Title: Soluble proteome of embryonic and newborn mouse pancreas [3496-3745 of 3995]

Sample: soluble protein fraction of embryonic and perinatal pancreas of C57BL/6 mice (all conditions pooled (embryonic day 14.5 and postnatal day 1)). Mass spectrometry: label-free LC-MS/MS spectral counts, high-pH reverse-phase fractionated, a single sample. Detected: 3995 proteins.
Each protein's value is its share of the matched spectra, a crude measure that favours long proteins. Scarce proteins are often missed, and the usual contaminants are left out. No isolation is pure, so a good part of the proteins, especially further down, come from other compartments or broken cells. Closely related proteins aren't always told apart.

tRNA (guanine(37)-N(1))-methyltransferase (Trmt5): 38 ppm, annotated in: mitochondrion and nucleus; Protein Pop1 (Pop1): 38 ppm; RAB23, member RAS oncogene family, isoform CRA_a (Rab23): 38 ppm; TGF-beta receptor type-1 (Tgfbr1): 38 ppm; Mediator of RNA polymerase II transcription subunit 27 (Med27): 38 ppm, annotated in: nucleus; Retinol dehydrogenase 14 (Rdh14): 38 ppm; ATP-binding cassette sub-family B member 10, mitochondrial (Abcb10): 38 ppm, annotated in: mitochondrion; Oligoribonuclease, mitochondrial (Rexo2): 38 ppm, annotated in: mitochondrion and cytoplasm; Branched-chain alpha-ketoacid dehydrogenase kinase (Bckdk): 38 ppm, annotated in: mitochondrion; Mitochondrial tRNA-specific 2-thiouridylase 1 (Trmu): 38 ppm, annotated in: mitochondrion; NADH-cytochrome b5 reductase 1 (Cyb5r1): 38 ppm, annotated in: membrane; BAR/IMD domain-containing adapter protein 2-like 1 (Baiap2l1): 38 ppm, annotated in: cytoplasm and cytoskeleton; G patch domain-containing protein 1 (Gpatch1): 38 ppm; Ceramide transfer protein (Cert1): 38 ppm, annotated in: cytoplasm and Golgi; Elongator complex protein 4 (Elp4): 38 ppm, annotated in: cytoplasm and nucleus; E3 ubiquitin-protein ligase Hakai (Cbll1): 38 ppm, annotated in: nucleus and nucleoplasm; Transforming acidic coiled-coil-containing protein 3 (Tacc3): 38 ppm, annotated in: cytoplasm and cytoskeleton; ADP-sugar pyrophosphatase (Nudt5): 38 ppm, annotated in: nucleus; Mitotic checkpoint serine/threonine-protein kinase BUB1 beta (Bub1b): 28 ppm, annotated in: cytoplasm and nucleus; Uroporphyrinogen decarboxylase (Urod): 28 ppm, annotated in: cytoplasm and cytosol; Transgelin (Tagln): 28 ppm, annotated in: cytoplasm; Bis(5'-nucleosyl)-tetraphosphatase [asymmetrical] (Nudt2): 28 ppm; Protein ZNRD2 (Znrd2): 28 ppm, annotated in: cytoplasm; Nuclear transport factor 2 (Nutf2): 28 ppm, annotated in: cytoplasm and cytosol; Interferon regulatory factor 3 (Irf3): 28 ppm, annotated in: cytoplasm and nucleus; Dipeptidyl peptidase 1 (Ctsc): 28 ppm, annotated in: lysosome; Receptor-type tyrosine-protein phosphatase N2 (Ptprn2): 28 ppm, annotated in: cytoplasmic vesicle and secretory vesicle membrane.
Thioredoxin-like protein 4A (Txnl4a): 28 ppm, annotated in: nucleus; Large ribosomal subunit protein eL42 (Rpl36a): 28 ppm, annotated in: cytoplasm; Mothers against decapentaplegic homolog 4 (Smad4): 28 ppm, annotated in: cytoplasm and nucleus; Hepatocyte nuclear factor 1-beta (Hnf1b): 28 ppm, annotated in: nucleus; Proteasome subunit beta type-8 (Psmb8): 28 ppm, annotated in: cytoplasm and nucleus; Homeobox protein Hox-A5 (Hoxa5): 28 ppm, annotated in: nucleus; G2/mitotic-specific cyclin-B1 (Ccnb1): 28 ppm, annotated in: cytoplasm and nucleus; Beta-hexosaminidase subunit beta (Hexb): 28 ppm, annotated in: lysosome and cytoplasmic vesicle; Negative elongation factor E (Nelfe): 28 ppm, annotated in: nucleus and chromosome; cGMP-dependent protein kinase 1 (Prkg1): 28 ppm, annotated in: cytoplasm; Hyaluronan mediated motility receptor (Hmmr): 28 ppm, annotated in: cell surface and cytoplasm; Complement factor B (Cfb): 28 ppm, annotated in: secreted and cell surface; Dihydrofolate reductase (Dhfr): 28 ppm, annotated in: mitochondrion and cytoplasm; Transcription factor Sp1 (Sp1): 28 ppm, annotated in: nucleus and cytoplasm; Protein CREG1 (Creg1): 28 ppm, annotated in: secreted; Palmitoyl-protein thioesterase 1 (Ppt1): 28 ppm, annotated in: lysosome and secreted; Alpha-catulin (Ctnnal1): 28 ppm, annotated in: cytoplasm and cytoskeleton; Protein tyrosine phosphatase type IVA 2 (Ptp4a2): 28 ppm, annotated in: cell membrane and early endosome; Cytochrome b-c1 complex subunit 6, mitochondrial (Uqcrh): 28 ppm, annotated in: mitochondrion; Transducin-like enhancer protein 3 (Tle3): 28 ppm, annotated in: nucleus; Growth arrest-specific protein 1 (Gas1): 28 ppm, annotated in: cell membrane; Nuclear envelope phosphatase-regulatory subunit 1 (Cnep1r1): 28 ppm, annotated in: nucleus and cytoplasm; Villin-1 (Vil1): 28 ppm, annotated in: cytoplasm and cytoskeleton; Serine/threonine-protein phosphatase 2A 56 kDa regulatory subunit gamma isoform (Ppp2r5c): 28 ppm, annotated in: nucleus and chromosome; Ras GTPase-activating protein 3 (Rasa3): 28 ppm; Small integral membrane protein 7 (Smim7): 28 ppm, annotated in: membrane; Immunity-related GTPase family M protein 1 (Irgm1): 28 ppm.
Cell surface hyaluronidase (Cemip2): 28 ppm, annotated in: cell membrane; Serine/threonine-protein phosphatase 6 regulatory ankyrin repeat subunit A (Ankrd28): 28 ppm, annotated in: nucleus and nucleoplasm; Transmembrane protein 65 (Tmem65): 28 ppm, annotated in: cell membrane and mitochondrion; Probable ATP-dependent RNA helicase DDX49 (Ddx49): 28 ppm, annotated in: nucleus and nucleolus; Pre-mRNA-splicing factor 38A (Prpf38a): 28 ppm, annotated in: nucleus; Splicing factor, suppressor of white-apricot homolog (Sfswap): 28 ppm, annotated in: nucleus; Pantothenate kinase 2, mitochondrial (Pank2): 28 ppm, annotated in: cytoplasm and cytosol; Aquaporin-1 (Aqp1): 28 ppm, annotated in: cell membrane; NADH dehydrogenase [ubiquinone] flavoprotein 3, mitochondrial (Ndufv3): 28 ppm; Cyclin-K (Ccnk): 28 ppm; YEATS domain-containing protein 2 (Yeats2): 28 ppm, annotated in: nucleus; Chaperone Ric-8A (Ric8a): 28 ppm, annotated in: cytoplasm and cell cortex; Oxaloacetate tautomerase Fahd2a, mitochondrial (Fahd2a): 28 ppm, annotated in: mitochondrion; Stimulator of interferon genes protein (Sting1): 28 ppm, annotated in: endoplasmic reticulum and cytoplasm; Phosphatidylinositol glycan anchor biosynthesis class U protein (Pigu): 28 ppm; Chromatin modification-related protein MEAF6 (Meaf6): 28 ppm, annotated in: nucleus and nucleolus; Neutral amino acid transporter A (Slc1a4): 28 ppm, annotated in: membrane and melanosome; Core-binding factor subunit beta (Cbfb): 28 ppm, annotated in: nucleus; Tyrosine-protein phosphatase non-receptor type 2 (Ptpn2): 28 ppm, annotated in: endoplasmic reticulum and nucleus; Integrin beta-3 (Itgb3): 28 ppm, annotated in: cell membrane and cell projection; A-kinase anchor protein 1, mitochondrial (Akap1): 28 ppm, annotated in: mitochondrion and endoplasmic reticulum; Neuroserpin (Serpini1): 28 ppm, annotated in: secreted and cytoplasmic vesicle; BET1 homolog (Bet1): 28 ppm, annotated in: endoplasmic reticulum and Golgi; Tetratricopeptide repeat protein 38 (Ttc38): 28 ppm; Centrosomal protein 250 (Cep250): 28 ppm; Glutamine and serine-rich protein 1 (Qser1): 28 ppm, annotated in: chromosome; Plakophilin-4 (Pkp4): 28 ppm.
Sperm-specific antigen 2 homolog (Ssfa2): 28 ppm; Regulator of microtubule dynamics protein 1 (Fam82b): 28 ppm; Centromere protein X (Stra13): 28 ppm; C-type mannose receptor 2 (Mrc2): 28 ppm; ATP-dependent RNA helicase DHX8 (Dhx8): 28 ppm; Neurobeachin (Nbea): 28 ppm, annotated in: membrane and endomembrane system; Long-chain-fatty-acid--CoA ligase 5 (Acsl5): 28 ppm, annotated in: mitochondrion and endoplasmic reticulum; SR-related and CTD-associated factor 4 (Scaf4): 28 ppm, annotated in: nucleus; Breakpoint cluster region protein (Bcr): 28 ppm, annotated in: postsynaptic density and cell projection; Cyclin-dependent kinase 13 (Cdk13): 28 ppm, annotated in: nucleus; Myosin-6 (Myh6): 28 ppm, annotated in: cytoplasm and myofibril; Alpha-endosulfine (Ensa): 28 ppm, annotated in: cytoplasm; Ephrin type-A receptor 3 (Epha3): 28 ppm, annotated in: cell membrane and secreted; Serine/threonine-protein kinase MRCK alpha (Cdc42bpa): 28 ppm; Nuclear factor 1 A-type (Nfia): 28 ppm; Putative RNA-binding protein Luc7-like 1 (Luc7l): 28 ppm; Cyclin-dependent kinase 2 (Cdk2): 28 ppm, annotated in: cytoplasm and cytoskeleton; Sarcoplasmic/endoplasmic reticulum calcium ATPase 3 (Atp2a3): 28 ppm; Plastin-1 (Pls1): 28 ppm, annotated in: cytoplasm and cell projection; Dynamin-3 (Dnm3): 28 ppm; ATP-dependent RNA helicase DDX3Y (Ddx3y): 28 ppm, annotated in: cytoplasm and nucleus; Galectin-8 (Lgals8): 28 ppm; H(+)/Cl(-) exchange transporter 5 (Clcn5): 28 ppm, annotated in: Golgi and endosome membrane; DIP2 disco-interacting protein 2 homolog B (Drosophila) (Dip2b): 28 ppm; Bcl-2 homologous antagonist/killer (Bak1): 28 ppm, annotated in: mitochondrion; Protein C10 (Grcc10): 28 ppm, annotated in: cytoplasm; Vacuolar protein sorting-associated protein 26C (Vps26c): 28 ppm, annotated in: endosome.
Peptidyl-prolyl cis-trans isomerase FKBP5 (Fkbp5): 28 ppm, annotated in: cytoplasm and nucleus; Slit homolog 2 protein (Slit2): 28 ppm; 28S ribosomal protein S18b, mitochondrial (Mrps18b): 28 ppm; 5'-3' exoribonuclease 1 (Xrn1): 28 ppm; Sulfide:quinone oxidoreductase, mitochondrial (Sqrdl): 28 ppm; Coiled-coil domain-containing protein 50 (Ccdc50): 28 ppm; FCH domain only protein 2 (Fcho2): 28 ppm; Protein Fat1 (Fat1): 28 ppm; 39S ribosomal protein L48, mitochondrial (Mrpl48): 28 ppm; Low affinity cationic amino acid transporter 2 (Slc7a2): 28 ppm; PHD finger protein 3 (Phf3): 28 ppm; Adhesion G protein-coupled receptor L2 (Adgrl2): 28 ppm, annotated in: postsynaptic cell membrane; Sulfatase-modifying factor 1 (Sumf1): 28 ppm; Membrane-associated guanylate kinase, WW and PDZ domain-containing protein 1 (Magi1): 28 ppm; Transcription factor GATA-4 (Gata4): 28 ppm; tRNA modification GTPase GTPBP3, mitochondrial (Gtpbp3): 28 ppm; PCTP-like protein (Stard10): 28 ppm; Cystic fibrosis transmembrane conductance regulator (Cftr): 28 ppm; WD repeat domain-containing protein 83 (Wdr83): 28 ppm; Transmembrane protein 132A (Tmem132a): 28 ppm; Ubiquitin-fold modifier 1 (Ufm1): 28 ppm; Trafficking protein particle complex subunit 11 (Trappc11): 28 ppm, annotated in: Golgi; Adipocyte enhancer-binding protein 1 (Aebp1): 28 ppm, annotated in: secreted and cytoplasm; Protein Arhgef11 (Arhgef11): 28 ppm; Erlin-1 (Erlin1): 28 ppm, annotated in: endoplasmic reticulum; GRIP and coiled-coil domain-containing protein 1 (Gcc1): 28 ppm, annotated in: cytoplasm and Golgi; Histone acetyltransferase KAT8 (Kat8): 28 ppm, annotated in: nucleus and chromosome.
Methylmalonyl-CoA epimerase, mitochondrial (Mcee): 28 ppm, annotated in: mitochondrion; Peroxisomal membrane protein PEX13 (Pex13): 28 ppm, annotated in: peroxisome; RCC1-like G exchanging factor-like protein (Rcc1l): 28 ppm, annotated in: mitochondrion; Transmembrane emp24 domain-containing protein 5 (Tmed5): 28 ppm, annotated in: endoplasmic reticulum and Golgi; Armadillo repeat-containing X-linked protein 1 (Armcx1): 28 ppm, annotated in: mitochondrion; Gem-associated protein 6 (Gemin6): 28 ppm, annotated in: nucleus and nucleoplasm; Peptidyl-prolyl cis-trans isomerase NIMA-interacting 4 (Pin4): 28 ppm, annotated in: nucleus and nucleolus; Lysophospholipase D GDPD1 (Gdpd1): 28 ppm, annotated in: cytoplasm and membrane; H/ACA ribonucleoprotein complex subunit 2 (Nhp2): 28 ppm, annotated in: nucleus and nucleolus; Protein kish-A (Tmem167a): 28 ppm, annotated in: Golgi; PCNA-associated factor (Pclaf): 28 ppm, annotated in: nucleus and cytoplasm; Reticulophagy regulator 3 (Retreg3): 28 ppm, annotated in: endoplasmic reticulum; Mitochondrial import inner membrane translocase subunit TIM16 (Pam16): 28 ppm, annotated in: mitochondrion; PIH1 domain-containing protein 1 (Pih1d1): 28 ppm, annotated in: nucleus; Maspardin (Spg21): 28 ppm, annotated in: cytoplasm; Mediator of RNA polymerase II transcription subunit 21 (Med21): 28 ppm, annotated in: nucleus; Transcription initiation factor IIA subunit 1 (Gtf2a1): 28 ppm, annotated in: nucleus; Tubulin polyglutamylase complex subunit 1 (Tpgs1): 28 ppm, annotated in: cytoplasm and cytoskeleton; GRB10-interacting GYF protein 1 (Gigyf1): 28 ppm; Transcriptional adapter 1 (Tada1): 28 ppm, annotated in: nucleus; Tetraspanin 6 (Tspan6): 28 ppm; Dehydrogenase/reductase SDR family member 1 (Dhrs1): 28 ppm, annotated in: endoplasmic reticulum; Replication termination factor 2 (Rtf2): 28 ppm, annotated in: chromosome; Protein kinase C and casein kinase II substrate protein 3 (Pacsin3): 28 ppm, annotated in: cytoplasm and cell membrane; Exportin-6 (Xpo6): 28 ppm, annotated in: nucleus and cytoplasm; Mannose-6-phosphate isomerase (Mpi): 28 ppm, annotated in: cytoplasm; CDKN2AIP N-terminal-like protein (Cdkn2aipnl): 28 ppm.
Non-structural maintenance of chromosomes element 1 homolog (Nsmce1): 28 ppm, annotated in: nucleus and chromosome; La-related protein 4B (Larp4b): 28 ppm, annotated in: cytoplasm and cytosol; Armadillo repeat-containing protein 1 (Armc1): 28 ppm, annotated in: cytoplasm and mitochondrion; Methyl-CpG-binding domain protein 2 (Mbd2): 28 ppm, annotated in: nucleus and chromosome; Peroxisomal membrane protein 11B (Pex11b): 28 ppm, annotated in: peroxisome; Mitogen-activated protein kinase 13 (Mapk13): 28 ppm; Dynactin subunit 3 (Dctn3): 28 ppm, annotated in: cytoplasm and cytoskeleton; Signal transducer and activator of transcription 2 (Stat2): 28 ppm, annotated in: cytoplasm and nucleus; V-type proton ATPase subunit S1 (Atp6ap1): 28 ppm, annotated in: endoplasmic reticulum and cytoplasmic vesicle; Receptor expression-enhancing protein 6 (Reep6): 28 ppm, annotated in: endoplasmic reticulum and cytoplasmic vesicle; Thioredoxin reductase 2, mitochondrial (Txnrd2): 28 ppm, annotated in: mitochondrion; Glucocorticoid modulatory element-binding protein 1 (Gmeb1): 28 ppm, annotated in: nucleus and cytoplasm; Proteasomal ubiquitin receptor ADRM1 (Adrm1): 28 ppm, annotated in: cytoplasm and nucleus; Signal peptide peptidase-like 2A (Sppl2a): 28 ppm, annotated in: late endosome membrane and lysosome; Lymphokine-activated killer T-cell-originated protein kinase (Pbk): 28 ppm; ETS-related transcription factor Elf-2 (Elf2): 28 ppm, annotated in: nucleus; Two pore calcium channel protein 1 (Tpcn1): 28 ppm, annotated in: lysosome and endosome membrane; Endoplasmic reticulum membrane protein complex subunit 7 (Emc7): 28 ppm, annotated in: endoplasmic reticulum; Cysteine-rich protein 2 (Crip2): 28 ppm; Mitochondrial import receptor subunit TOM20 homolog (Tomm20): 28 ppm, annotated in: mitochondrion; ATP-binding cassette sub-family B member 6 (Abcb6): 28 ppm, annotated in: cell membrane and mitochondrion; Sushi domain-containing protein 2 (Susd2): 28 ppm, annotated in: cell membrane; Armadillo repeat-containing protein 8 (Armc8): 28 ppm, annotated in: nucleus and cytoplasm; Cap-specific mRNA (nucleoside-2'-O-)-methyltransferase 1 (Cmtr1): 28 ppm, annotated in: nucleus; FUN14 domain-containing protein 1 (Fundc1): 28 ppm, annotated in: mitochondrion; Isoamyl acetate-hydrolyzing esterase 1 homolog (Iah1): 28 ppm; Coiled-coil-helix-coiled-coil-helix domain-containing protein 3, mitochondrial (Chchd3): 28 ppm.
Mediator of RNA polymerase II transcription subunit 8 (Med8): 28 ppm, annotated in: nucleus; UPF0449 protein C19orf25 homolog (Q9D7E4): 28 ppm; Esterase OVCA2 (Ovca2): 28 ppm; [Pyruvate dehydrogenase (acetyl-transferring)] kinase isozyme 3, mitochondrial (Pdk3): 28 ppm, annotated in: mitochondrion; Calcium load-activated calcium channel (Tmco1): 28 ppm, annotated in: endoplasmic reticulum and Golgi; Acyl-CoA:lysophosphatidylglycerol acyltransferase 1 (Lpgat1): 28 ppm, annotated in: endoplasmic reticulum; tRNA-dihydrouridine(47) synthase [NAD(P)(+)]-like (Dus3l): 28 ppm; G-protein coupled receptor-associated protein LMBRD2 (Lmbrd2): 28 ppm, annotated in: cell membrane; SUN domain-containing ossification factor (Suco): 28 ppm, annotated in: rough endoplasmic reticulum membrane; DIS3-like exonuclease 1 (Dis3l): 28 ppm, annotated in: cytoplasm; Thioredoxin-related transmembrane protein 4 (Tmx4): 28 ppm, annotated in: nucleus and endoplasmic reticulum; Striatin-interacting protein 1 (Strip1): 28 ppm, annotated in: cytoplasm; RAD50-interacting protein 1 (Rint1): 28 ppm, annotated in: cytoplasm and endoplasmic reticulum; Protein O-glucosyltransferase 1 (Poglut1): 28 ppm, annotated in: endoplasmic reticulum; ADP-ribosylation factor-related protein 1 (Arfrp1): 28 ppm, annotated in: Golgi; Protein phosphatase methylesterase 1 (Ppme1): 28 ppm; Sorting nexin-17 (Snx17): 28 ppm, annotated in: cytoplasm and early endosome; Complex I assembly factor TIMMDC1, mitochondrial (Timmdc1): 28 ppm, annotated in: mitochondrion; TBC domain-containing protein kinase-like protein (Tbck): 28 ppm, annotated in: cytoplasm and cytoskeleton; Zinc finger MYND domain-containing protein 11 (Zmynd11): 28 ppm; Catechol O-methyltransferase domain-containing protein 1 (Comtd1): 28 ppm, annotated in: membrane; DNA excision repair protein ERCC-6-like (Ercc6l): 28 ppm, annotated in: chromosome and centromere; Zinc finger protein with KRAB and SCAN domains 1 (Zkscan1): 28 ppm, annotated in: nucleus; Calcium/calmodulin-dependent protein kinase IV (Camk4): 28 ppm; PAN2-PAN3 deadenylation complex catalytic subunit Pan2 (Pan2): 28 ppm, annotated in: cytoplasm and p-body; DnaJ homolog subfamily C member 16 (Dnajc16): 28 ppm, annotated in: endoplasmic reticulum; DDB1- and CUL4-associated factor 5 (Dcaf5): 28 ppm.
Formin-binding protein 4 (Fnbp4): 28 ppm; Rapamycin-insensitive companion of mTOR (Rictor): 28 ppm, annotated in: cell membrane and endoplasmic reticulum; Uncharacterized protein FLJ45252 homolog (Q6PIU9): 28 ppm; RNA exonuclease 4 (Rexo4): 28 ppm, annotated in: nucleus and nucleolus; Transcription factor Gibbin (Ahdc1): 28 ppm, annotated in: nucleus and chromosome; Eyes absent 3 homolog (Drosophila) (Eya3): 28 ppm; Glycosyltransferase 8 domain-containing protein 1 (Glt8d1): 28 ppm, annotated in: membrane; Active regulator of SIRT1 (Rps19bp1): 28 ppm, annotated in: nucleus and nucleolus; Spindle and centriole-associated protein 1 (Spice1): 28 ppm, annotated in: cytoplasm and cytoskeleton; Mitochondrial import inner membrane translocase subunit Tim21 (Timm21): 28 ppm, annotated in: mitochondrion; Protein FAM151A (Fam151a): 28 ppm, annotated in: membrane; Protein Dr1 (Dr1): 28 ppm, annotated in: nucleus; Transmembrane protein 168 (Tmem168): 28 ppm, annotated in: nucleus; C-type lectin domain family 2 member D (Clec2d): 28 ppm, annotated in: cell membrane; Endoplasmic reticulum lectin 1 (Erlec1): 28 ppm, annotated in: endoplasmic reticulum; Lysosomal phospholipase A and acyltransferase (Pla2g15): 28 ppm, annotated in: secreted and lysosome; NAD-dependent protein deacetylase sirtuin-2 (Sirt2): 28 ppm, annotated in: nucleus and cytoplasm; Tubulin-specific chaperone C (Tbcc): 28 ppm, annotated in: cytoplasm; Mediator of RNA polymerase II transcription subunit 17 (Med17): 28 ppm, annotated in: nucleus; U6 snRNA-associated Sm-like protein LSm1 (Lsm1): 28 ppm, annotated in: cytoplasm and p-body; ADP-ribose glycohydrolase OARD1 (Oard1): 28 ppm, annotated in: nucleus and nucleoplasm; Vacuolar protein sorting-associated protein 18 homolog (Vps18): 28 ppm, annotated in: late endosome membrane and lysosome; Vacuolar protein sorting-associated protein 37B (Vps37b): 28 ppm, annotated in: late endosome membrane; Integrator complex subunit 13 (IntS13): 28 ppm, annotated in: nucleus and cytoplasm; ADP-ribosylhydrolase ARH3 (Adprs): 28 ppm, annotated in: nucleus and cytoplasm; DDB1- and CUL4-associated factor 8 (Dcaf8): 28 ppm, annotated in: nucleus and cytoplasm; DNA polymerase beta (Polb): 28 ppm, annotated in: nucleus and cytoplasm.
Probable E3 ubiquitin-protein ligase IRF2BPL (Irf2bpl): 28 ppm, annotated in: nucleus; LYR motif-containing protein 4 (Lyrm4): 28 ppm, annotated in: mitochondrion and nucleus; Serine/threonine-protein kinase Nek9 (Nek9): 28 ppm, annotated in: cytoplasm and nucleus; Pyridoxal kinase (Pdxk): 28 ppm, annotated in: cytoplasm and cytosol; Rho GTPase-activating protein 18 (Arhgap18): 28 ppm, annotated in: cytoplasm; Dimethyladenosine transferase 1, mitochondrial (Tfb1m): 28 ppm, annotated in: mitochondrion; BAG family molecular chaperone regulator 4 (Bag4): 28 ppm, annotated in: cytoplasm.